RCT1, Rct1p in Candida albicans

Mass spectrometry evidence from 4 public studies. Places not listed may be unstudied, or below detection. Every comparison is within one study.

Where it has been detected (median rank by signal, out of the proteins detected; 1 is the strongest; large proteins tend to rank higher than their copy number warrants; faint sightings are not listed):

• bone marrow-derived macrophages (Mus musculus with Candida albicans): rank 250 of 9300 (1 study)
• cultured cells: rank 190 of 3600 (3 studies, 190 to 440)

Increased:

• Candida albicans SC5314 cells; Lee medium vs YNB minimal medium: 2.7x (n=4)